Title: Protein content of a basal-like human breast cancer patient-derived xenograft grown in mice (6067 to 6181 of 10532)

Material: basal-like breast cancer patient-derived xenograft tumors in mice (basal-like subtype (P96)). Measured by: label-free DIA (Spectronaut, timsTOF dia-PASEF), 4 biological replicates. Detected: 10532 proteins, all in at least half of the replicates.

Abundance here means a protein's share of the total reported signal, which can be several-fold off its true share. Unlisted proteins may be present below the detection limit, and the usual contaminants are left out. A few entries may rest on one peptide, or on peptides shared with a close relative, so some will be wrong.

gene,description,matched species,abundance (ppm),found in
ZMYM4,Zinc finger MYM-type protein 4,Homo sapiens,9.7,4/4
Kif5b,Kinesin-1 heavy chain,Mus musculus,9.7,4/4
WDR45B,WD repeat domain phosphoinositide-interacting protein 3,Homo sapiens,9.7,4/4
MAP4K5,Mitogen-activated protein kinase kinase kinase kinase 5,Homo sapiens,9.7,4/4
GOLM2,Protein GOLM2,Homo sapiens,9.7,4/4
Sae1,SUMO-activating enzyme subunit 1,Mus musculus,9.7,4/4
ATG2A,Autophagy-related protein 2 homolog A,Homo sapiens,9.7,4/4
FBXL6,F-box/LRR-repeat protein 6,Homo sapiens,9.7,4/4
Fnta,Protein farnesyltransferase/geranylgeranyltransferase type-1 subunit alpha,Mus musculus,9.7,4/4
PACSIN1,Protein kinase C and casein kinase substrate in neurons protein 1,Homo sapiens,9.7,4/4
PPP1R12B,Protein phosphatase 1 regulatory subunit 12B,Homo sapiens,9.7,4/4
PDCD2L,Programmed cell death protein 2-like,Homo sapiens,9.7,4/4
RABGEF1,Rab5 GDP/GTP exchange factor,Homo sapiens,9.7,4/4
BMI1,Polycomb complex protein BMI-1,Homo sapiens,9.7,4/4
Prps2,Ribose-phosphate pyrophosphokinase 2,Mus musculus,9.7,4/4
RRP36,Ribosomal RNA processing protein 36 homolog,Homo sapiens,9.7,4/4
ARL2BP,ADP-ribosylation factor-like protein 2-binding protein,Homo sapiens,9.7,4/4
COX15,Heme A synthase COX15,Homo sapiens,9.7,4/4
NUSAP1,Nucleolar and spindle-associated protein 1,Homo sapiens,9.7,4/4
Septin11,Septin-11,Mus musculus,9.7,4/4
KDM6A,Lysine-specific demethylase 6A,Homo sapiens,9.7,4/4
TMEM209,Transmembrane protein 209,Homo sapiens,9.7,4/4
Pck2,"Phosphoenolpyruvate carboxykinase [GTP], mitochondrial",Mus musculus,9.7,4/4
Aacs,Acetoacetyl-CoA synthetase,Mus musculus,9.6,4/4
Dek,Protein DEK,Mus musculus,9.6,4/4
BRAF,Serine/threonine-protein kinase B-raf,Homo sapiens,9.6,4/4
TGS1,Trimethylguanosine synthase,Homo sapiens,9.6,4/4
ALG11,"GDP-Man:Man(3)GlcNAc(2)-PP-Dol alpha-1,2-mannosyltransferase",Homo sapiens,9.6,4/4
Sema4d,Semaphorin-4D,Mus musculus,9.6,4/4
Sfpq,"Splicing factor, proline- and glutamine-rich",Mus musculus,9.6,4/4
Ptpre,Receptor-type tyrosine-protein phosphatase epsilon,Mus musculus,9.6,4/4
Atxn2,Ataxin-2,Mus musculus,9.6,4/4
Tecr,Very-long-chain enoyl-CoA reductase,Mus musculus,9.6,4/4
Prkacb,cAMP-dependent protein kinase catalytic subunit beta,Mus musculus,9.6,4/4
AMFR,E3 ubiquitin-protein ligase AMFR,Homo sapiens,9.6,4/4
Man2a1,Alpha-mannosidase 2,Mus musculus,9.6,4/4
Erap1,Endoplasmic reticulum aminopeptidase 1,Mus musculus,9.6,4/4
COMMD6,COMM domain-containing protein 6,Homo sapiens,9.6,4/4
Eif4g1,Eukaryotic translation initiation factor 4 gamma 1,Mus musculus,9.6,4/4
CNNM3,Metal transporter CNNM3,Homo sapiens,9.6,4/4
ECI2,Enoyl-CoA delta isomerase 2,Homo sapiens,9.6,4/4
GTF2H2/GTF2H2C,General transcription factor IIH subunit 2,Homo sapiens,9.6,4/4
BRD9,Bromodomain-containing protein 9,Homo sapiens,9.6,4/4
CHMP4C,Charged multivesicular body protein 4c,Homo sapiens,9.6,4/4
SAMD9L,Sterile alpha motif domain-containing protein 9-like,Homo sapiens,9.6,4/4
Mrps18a,Large ribosomal subunit protein mL66,Mus musculus,9.6,4/4
Lama2,Laminin subunit alpha-2,Mus musculus,9.6,4/4
TFPT,TCF3 fusion partner,Homo sapiens,9.6,4/4
RNF181,E3 ubiquitin-protein ligase RNF181,Homo sapiens,9.6,4/4
TUFT1,Tuftelin,Homo sapiens,9.6,4/4
Psmd1,26S proteasome non-ATPase regulatory subunit 1,Mus musculus,9.6,4/4
WDR55,WD repeat-containing protein 55,Homo sapiens,9.6,4/4
GNG10,Guanine nucleotide-binding protein G(I)/G(S)/G(O) subunit gamma-10,Homo sapiens,9.5,4/4
STBD1,Starch-binding domain-containing protein 1,Homo sapiens,9.5,4/4
MRPS18C,Small ribosomal subunit protein bS18m,Homo sapiens,9.5,4/4
ZZEF1,Zinc finger ZZ-type and EF-hand domain-containing protein 1,Homo sapiens,9.5,4/4
Mpo,Myeloperoxidase,Mus musculus,9.5,4/4
Rps3a,Small ribosomal subunit protein eS1,Mus musculus,9.5,4/4
Ddah2,Putative hydrolase DDAH2,Mus musculus,9.5,4/4
Syne2,Nesprin-2,Mus musculus,9.5,4/4
Isoc1,Isochorismatase domain-containing protein 1,Mus musculus,9.5,4/4
GRAMD4,GRAM domain-containing protein 4,Homo sapiens,9.5,4/4
ZNF316,Zinc finger protein 316,Homo sapiens,9.5,4/4
Naga,Alpha-N-acetylgalactosaminidase,Mus musculus,9.5,4/4
CDR2,Cerebellar degeneration-related protein 2,Homo sapiens,9.5,4/4
WRAP53,Telomerase Cajal body protein 1,Homo sapiens,9.5,4/4
RPUSD3,Mitochondrial mRNA pseudouridine synthase RPUSD3,Homo sapiens,9.5,4/4
Casp8,Caspase-8,Mus musculus,9.5,4/4
INCENP,Inner centromere protein,Homo sapiens,9.5,4/4
TRIOBP,TRIO and F-actin-binding protein,Homo sapiens,9.5,4/4
Dpt,Dermatopontin,Mus musculus,9.5,4/4
NAP1L5,Nucleosome assembly protein 1-like 5,Homo sapiens,9.5,4/4
Sqor,"Sulfide:quinone oxidoreductase, mitochondrial",Mus musculus,9.5,4/4
RAB21,Ras-related protein Rab-21,Homo sapiens,9.5,4/4
FBXL8,F-box/LRR-repeat protein 8,Homo sapiens,9.5,4/4
PLEKHG1,Pleckstrin homology domain-containing family G member 1,Homo sapiens,9.5,4/4
KIAA1671,Uncharacterized protein KIAA1671,Homo sapiens,9.5,4/4
FPGS,"Folylpolyglutamate synthase, mitochondrial",Homo sapiens,9.5,4/4
UCKL1,Uridine-cytidine kinase-like 1,Homo sapiens,9.4,4/4
Cdc42ep1,Cdc42 effector protein 1,Mus musculus,9.4,4/4
STXBP5,Syntaxin-binding protein 5,Homo sapiens,9.4,4/4
SRGAP2,SLIT-ROBO Rho GTPase-activating protein 2,Homo sapiens,9.4,4/4
GNG12,Guanine nucleotide-binding protein G(I)/G(S)/G(O) subunit gamma-12,Homo sapiens,9.4,4/4
IFIT2,Interferon-induced protein with tetratricopeptide repeats 2,Homo sapiens,9.4,2/4
MPHOSPH8,M-phase phosphoprotein 8,Homo sapiens,9.4,4/4
BLOC1S5,Biogenesis of lysosome-related organelles complex 1 subunit 5,Homo sapiens,9.4,4/4
Pacsin2,Protein kinase C and casein kinase substrate in neurons protein 2,Mus musculus,9.4,4/4
Pls3,Plastin-3,Mus musculus,9.4,4/4
Vti1b,Vesicle transport through interaction with t-SNAREs homolog 1B,Mus musculus,9.4,4/4
OARD1,ADP-ribose glycohydrolase OARD1,Homo sapiens,9.4,4/4
SMN1,Survival motor neuron protein,Homo sapiens,9.4,4/4
ISG20,Interferon-stimulated gene 20 kDa protein,Homo sapiens,9.4,4/4
SELENOO,"Protein adenylyltransferase SelO, mitochondrial",Homo sapiens,9.4,4/4
GPX8,Probable glutathione peroxidase 8,Homo sapiens,9.4,4/4
Psmd13,26S proteasome non-ATPase regulatory subunit 13,Mus musculus,9.4,4/4
Dnajc28,DnaJ homolog subfamily C member 28,Mus musculus,9.4,4/4
KAT7,Histone acetyltransferase KAT7,Homo sapiens,9.4,4/4
MINPP1,Multiple inositol polyphosphate phosphatase 1,Homo sapiens,9.4,4/4
FEM1B,Protein fem-1 homolog B,Homo sapiens,9.4,4/4
Plgrkt,Plasminogen receptor (KT),Mus musculus,9.4,4/4
ELL,RNA polymerase II elongation factor ELL,Homo sapiens,9.4,4/4
AGA,N(4)-(beta-N-acetylglucosaminyl)-L-asparaginase,Homo sapiens,9.4,4/4
RBMXL1,"RNA binding motif protein, X-linked-like-1",Homo sapiens,9.3,4/4
Vars1,Valine--tRNA ligase,Mus musculus,9.3,4/4
Eps8l2,Epidermal growth factor receptor kinase substrate 8-like protein 2,Mus musculus,9.3,4/4
HOMER1,Homer protein homolog 1,Homo sapiens,9.3,4/4
ASAP3,"Arf-GAP with SH3 domain, ANK repeat and PH domain-containing protein 3",Homo sapiens,9.3,4/4
Fth1,Ferritin heavy chain,Mus musculus,9.3,4/4
TTC21B,Tetratricopeptide repeat protein 21B,Homo sapiens,9.3,4/4
RP9,Retinitis pigmentosa 9 protein,Homo sapiens,9.3,4/4
PSMB8,Proteasome subunit beta type-8,Homo sapiens,9.3,4/4
Ndufs8,"NADH dehydrogenase [ubiquinone] iron-sulfur protein 8, mitochondrial",Mus musculus,9.3,4/4
MYO5C,Unconventional myosin-Vc,Homo sapiens,9.3,4/4
Pla2g7,Platelet-activating factor acetylhydrolase,Mus musculus,9.3,4/4
MYH3,Myosin-3,Homo sapiens,9.3,4/4